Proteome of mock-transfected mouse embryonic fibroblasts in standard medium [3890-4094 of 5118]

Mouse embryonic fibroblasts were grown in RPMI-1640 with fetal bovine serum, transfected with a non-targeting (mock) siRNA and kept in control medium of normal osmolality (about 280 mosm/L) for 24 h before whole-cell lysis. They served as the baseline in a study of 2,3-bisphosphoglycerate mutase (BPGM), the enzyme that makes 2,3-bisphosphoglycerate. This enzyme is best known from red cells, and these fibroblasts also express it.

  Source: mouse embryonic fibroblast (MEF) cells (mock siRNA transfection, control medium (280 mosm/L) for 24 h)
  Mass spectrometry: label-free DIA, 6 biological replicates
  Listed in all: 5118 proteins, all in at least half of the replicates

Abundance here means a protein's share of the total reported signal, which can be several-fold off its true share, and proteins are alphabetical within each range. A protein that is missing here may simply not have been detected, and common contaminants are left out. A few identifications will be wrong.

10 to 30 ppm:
  Abcc5 – ATP-binding cassette sub-family C member 5
  Acbd5 – Acyl-CoA-binding domain-containing protein 5
  Acbd6 – Acyl-CoA-binding domain-containing protein 6
  Adgre5 – Adhesion G protein-coupled receptor E5
  Afap1 – Actin filament-associated protein 1
  Agpat1 – 1-acyl-sn-glycerol-3-phosphate acyltransferase alpha
  Ak5 – Adenylate kinase isoenzyme 5
  Akap13 – A-kinase anchor protein 13
  Akt1 – RAC-alpha serine/threonine-protein kinase
  Arhgap21 – Rho GTPase-activating protein 21
  Arid5b – AT-rich interactive domain-containing protein 5B
  Arrb1 – Beta-arrestin-1
  Atad5 – ATPase family AAA domain-containing protein 5
  Atp6v1d – V-type proton ATPase subunit D
  Brcc3 – Lys-63-specific deubiquitinase BRCC36
  Brd9 – Bromodomain-containing protein 9
  Brk1 – Protein BRICK1
  Bud13 – BUD13 homolog
  Caap1 – Caspase activity and apoptosis inhibitor 1
  Cars2 – Probable cysteine--tRNA ligase, mitochondrial
  Cbx2 – Chromobox protein homolog 2
  Cbx4 – E3 SUMO-protein ligase CBX4
  Ccna2 – Cyclin-A2
  Ccnb2 – G2/mitotic-specific cyclin-B2
  Cdk13 – Cyclin-dependent kinase 13
  Cdk19/Cdk8 – Cyclin-dependent kinase 19
  Cdon – Cell adhesion molecule-related/down-regulated by oncogenes
  Cdyl – Chromodomain Y-like protein
  Cep170b – Centrosomal protein of 170 kDa protein B
  Cks1b – Cyclin-dependent kinases regulatory subunit 1
  Cnot7 – CCR4-NOT transcription complex subunit 7
  Coa7 – Cytochrome c oxidase assembly factor 7
  Commd1 – COMM domain-containing protein 1
  Ctnnal1 – Alpha-catulin
  Cx3cl1 – Fractalkine
  Dcp1a – mRNA-decapping enzyme 1A
  Dda1 – DET1- and DDB1-associated protein 1
  Dgke – Diacylglycerol kinase epsilon
  Dnaja4 – DnaJ homolog subfamily A member 4
  Dnttip1 – Deoxynucleotidyltransferase terminal-interacting protein 1
  Dok1 – Docking protein 1
  Dpp9 – Dipeptidyl peptidase 9
  Dtd1 – D-aminoacyl-tRNA deacylase 1
  Endod1 – Endonuclease domain-containing 1 protein
  Ep300 – Histone acetyltransferase p300
  Epb41l1 – Band 4.1-like protein 1
  Ephb2 – Ephrin type-B receptor 2
  Ephb4 – Ephrin type-B receptor 4
  Ess2 – Splicing factor ESS-2 homolog
  Ext2 – Exostosin-2
  Fam111a – Serine protease FAM111A
  Fam177a1 – Protein FAM177A1
  Fam210a – Protein FAM210A
  Fbxo28 – F-box only protein 28
  Fbxw8 – F-box/WD repeat-containing protein 8
  Fignl1 – Fidgetin-like protein 1
  Fnbp1l – Formin-binding protein 1-like
  Fosl2 – Fos-related antigen 2
  Foxk2 – Forkhead box protein K2
  Galc – Galactocerebrosidase
  Gale – UDP-glucose 4-epimerase
  Galk2 – N-acetylgalactosamine kinase
  Gata4 – Transcription factor GATA-4
  Gfpt2 – Glutamine--fructose-6-phosphate aminotransferase [isomerizing] 2
  Gga3 – ADP-ribosylation factor-binding protein GGA3
  Gid8 – Glucose-induced degradation protein 8 homolog
  Gins4 – DNA replication complex GINS protein SLD5
  Gkap1 – G kinase-anchoring protein 1
  Gltp – Glycolipid transfer protein
  Golga1 – Golgin subfamily A member 1
  Gtpbp6 – Putative GTP-binding protein 6
  Gtse1 – G2 and S phase-expressed protein 1
  Haus7 – HAUS augmin-like complex subunit 7
  Hdhd2 – Haloacid dehalogenase-like hydrolase domain-containing protein 2
  Hgsnat – Heparan-alpha-glucosaminide N-acetyltransferase
  Hid1 – Protein HID1
  Hif1an – Hypoxia-inducible factor 1-alpha inhibitor
  Hmbs – Porphobilinogen deaminase
  Hs1bp3 – HCLS1-binding protein 3
  Hsd17b8 – (3R)-3-hydroxyacyl-CoA dehydrogenase
  Iap – IgE-binding protein
  Ints12 – Integrator complex subunit 12
  Klf13 – Krueppel-like factor 13
  Kras – GTPase KRas
  Krt18 – Keratin, type I cytoskeletal 18
  Limd1 – LIM domain-containing protein 1
  Lipt1 – Lipoyl amidotransferase LIPT1, mitochondrial
  Lonp2 – Lon protease homolog 2, peroxisomal
  Lrrc8a – Volume-regulated anion channel subunit LRRC8A
  Magi3 – Membrane-associated guanylate kinase, WW and PDZ domain-containing protein 3
  Mapk12 – Mitogen-activated protein kinase 12
  Marf1 – Meiosis regulator and mRNA stability factor 1
  Mcm10 – Protein MCM10 homolog
  Mcrs1 – Microspherule protein 1
  Med20 – Mediator of RNA polymerase II transcription subunit 20
  Melk – Maternal embryonic leucine zipper kinase
  Mfn2 – Mitofusin-2
  Mia2 – Melanoma inhibitory activity protein 2
  Micu2 – Calcium uptake protein 2, mitochondrial
  Mipep – Mitochondrial intermediate peptidase
  Mlh1 – DNA mismatch repair protein Mlh1
  Mras – Ras-related protein M-Ras
  Mrpl34 – Large ribosomal subunit protein bL34m
  Mrtfa – Myocardin-related transcription factor A
  Mtif3 – Translation initiation factor IF-3, mitochondrial
  Mtmr3 – Phosphatidylinositol-3,5-bisphosphate 3-phosphatase MTMR3
  Mycbp – c-Myc-binding protein
  Naa20 – N-alpha-acetyltransferase 20
  Naa40 – N-alpha-acetyltransferase 40
  Naxd – ATP-dependent (S)-NAD(P)H-hydrate dehydratase
  Ncdn – Neurochondrin
  Nde1 – Nuclear distribution protein nudE homolog 1
  Ndufs5 – NADH dehydrogenase [ubiquinone] iron-sulfur protein 5
  Nek9 – Serine/threonine-protein kinase Nek9
  Nepro – Nucleolus and neural progenitor protein
  Nfic – Nuclear factor 1 C-type
  Nit1 – Deaminated glutathione amidase
  Nol4l – Nucleolar protein 4-like
  Npc1 – NPC intracellular cholesterol transporter 1
  Nr3c1 – Glucocorticoid receptor
  Orc3 – Origin recognition complex subunit 3
  Otud7b – OTU domain-containing protein 7B
  Pacc1 – Proton-activated chloride channel
  Pan2 – PAN2-PAN3 deadenylation complex catalytic subunit Pan2
  Pdcl – Phosducin-like protein
  Pde12 – 2',5'-phosphodiesterase 12
  Pdlim2 – PDZ and LIM domain protein 2
  Pex16 – Peroxisomal membrane protein PEX16
  Pex5 – Peroxisomal targeting signal 1 receptor
  Pik3cb – Phosphatidylinositol 4,5-bisphosphate 3-kinase catalytic subunit beta isoform
  Pik3r1 – Phosphatidylinositol 3-kinase regulatory subunit alpha
  Pinx1 – PIN2/TERF1-interacting telomerase inhibitor 1
  Plekha6 – Pleckstrin homology domain-containing family A member 6
  Plekho2 – Pleckstrin homology domain-containing family O member 2
  Pnpla6 – Patatin-like phospholipase domain-containing protein 6
  Pop4 – Ribonuclease P protein subunit p29
  Ppp2r5e – Serine/threonine-protein phosphatase 2A 56 kDa regulatory subunit epsilon isoform
  Psmg2 – Proteasome assembly chaperone 2
  Ptp4a1 – Protein tyrosine phosphatase type IVA 1
  Ptprf – Receptor-type tyrosine-protein phosphatase F
  Pwp1 – Periodic tryptophan protein 1 homolog
  Pxk – PX domain-containing protein kinase-like protein
  Q8R3Y5 – Uncharacterized protein C19orf47 homolog
  Q9CWU4 – UPF0690 protein C1orf52 homolog
  Qrsl1 – Glutamyl-tRNA(Gln) amidotransferase subunit A, mitochondrial
  Rad23a – UV excision repair protein RAD23 homolog A
  Rbmx2 – RNA-binding motif protein, X-linked 2
  Renbp – N-acylglucosamine 2-epimerase
  Rgs10 – Regulator of G-protein signaling 10
  Rigi – Antiviral innate immune response receptor RIG-I
  Rlim – E3 ubiquitin-protein ligase RLIM
  Rnaseh2a – Ribonuclease H2 subunit A
  Rpap1 – RNA polymerase II-associated protein 1
  Rtf2 – Replication termination factor 2
  Saraf – Store-operated calcium entry-associated regulatory factor
  Scamp1 – Secretory carrier-associated membrane protein 1
  Sdc1 – Syndecan-1
  Serpine1 – Plasminogen activator inhibitor 1
  Sfxn2 – Sideroflexin-2
  Slc1a4 – Neutral amino acid transporter A
  Smc5 – Structural maintenance of chromosomes protein 5
  Smg1 – Serine/threonine-protein kinase SMG1
  Smg6 – Telomerase-binding protein EST1A
  Smg8 – Nonsense-mediated mRNA decay factor SMG8
  Smg9 – Nonsense-mediated mRNA decay factor SMG9
  Snrnp35 – U11/U12 small nuclear ribonucleoprotein 35 kDa protein
  Spast – Spastin
  Spg7 – Mitochondrial inner membrane m-AAA protease component paraplegin
  Steap1 – STEAP1 protein
  Steep1 – STING ER exit protein
  Stx6 – Syntaxin-6
  Syvn1 – E3 ubiquitin-protein ligase synoviolin
  Tacc2 – Transforming acidic coiled-coil-containing protein 2
  Tango6 – Transport and Golgi organization protein 6 homolog
  Taok3 – Serine/threonine-protein kinase TAO3
  Tax1bp1 – Tax1-binding protein 1 homolog
  Tdrd3 – Tudor domain-containing protein 3
  Tent4b – Terminal nucleotidyltransferase 4B
  Thap4 – Peroxynitrite isomerase THAP4
  Timm29 – Mitochondrial import inner membrane translocase subunit Tim29
  Tmem209 – Transmembrane protein 209
  Tmem63b – Mechanosensitive cation channel TMEM63B
  Tmx2 – Thioredoxin-related transmembrane protein 2
  Top3b – DNA topoisomerase 3-beta-1
  Tor1a – Torsin-1A
  Trmt6 – tRNA (adenine(58)-N(1))-methyltransferase non-catalytic subunit TRM6
  Ttc5 – Tetratricopeptide repeat protein 5
  Ttc9c – Tetratricopeptide repeat protein 9C
  Ube2c – Ubiquitin-conjugating enzyme E2 C
  Ube4a – Ubiquitin conjugation factor E4 A
  Ubtd2 – Ubiquitin domain-containing protein 2
  Ung – Uracil-DNA glycosylase
  Usp25 – Ubiquitin carboxyl-terminal hydrolase 25
  Vps33a – Vacuolar protein sorting-associated protein 33A
  Vps35l – VPS35 endosomal protein-sorting factor-like
  Vps36 – Vacuolar protein-sorting-associated protein 36
  Wbp4 – WW domain-binding protein 4
  Wdr45b – WD repeat domain phosphoinositide-interacting protein 3
  Wdtc1 – WD and tetratricopeptide repeats protein 1
  Ythdc2 – 3'-5' RNA helicase YTHDC2
  Zc3h3 – Zinc finger CCCH domain-containing protein 3
  Zcchc3 – Zinc finger CCHC domain-containing protein 3
  Zfx – Zinc finger X-chromosomal protein
  Znf148 – Zinc finger protein 148
  Znf592 – Zinc finger protein 592